Title: ZEAMMB73_Zm00001d045027 (3-oxoacyl-[acyl-carrier-protein] synthase I chloroplastic), Zea mays

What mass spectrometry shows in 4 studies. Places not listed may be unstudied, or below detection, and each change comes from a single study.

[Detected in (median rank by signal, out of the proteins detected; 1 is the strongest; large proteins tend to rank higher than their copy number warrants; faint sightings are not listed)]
root (Zea mays with Herbaspirillum seropedicae)  rank 370 of 1000 (1 study)
root  rank 520 of 1600 (2 studies, 380 to 650)
embryo  rank 1000 of 1700 (1 study)